== Vitis vinifera VIT_18s0001g02260 – Proteasome subunit beta type ==

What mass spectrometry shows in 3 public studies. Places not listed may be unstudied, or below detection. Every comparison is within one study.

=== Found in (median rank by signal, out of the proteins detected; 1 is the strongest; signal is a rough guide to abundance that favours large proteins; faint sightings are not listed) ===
• berry skin (Vitis vinifera with Vitis berlandieri with Vitis riparia)  no. 240 of 1000 (1 study)
• berry skin  no. 370 of 1000 (1 study)
• berry skin (Vitis vinifera with Vitis labrusca)  no. 420 of 820 (1 study)
• young leaf (Vitis vinifera with Grapevine red blotch virus)  no. 770 of 2400 (1 study)
• young leaf  no. 780 of 2400 (1 study)
• leaf petiole (Vitis vinifera with Grapevine red blotch virus)  no. 1100 of 4000 (1 study)
• leaf petiole  no. 1200 of 3900 (1 study)
• leaf  no. 1300 of 2900 (1 study)
• berry mesocarp  no. 920 of 1400 (1 study)
• leaf (Vitis vinifera with Grapevine red blotch virus)  no. 1400 of 3000 (1 study)

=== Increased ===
• post-veraison vs pre-veraison, in berry mesocarp of Niagara Rosada grapevine: 3.5-fold (n=3)
• post-veraison vs veraison, in berry mesocarp of Niagara Rosada grapevine: 2.7-fold (n=3)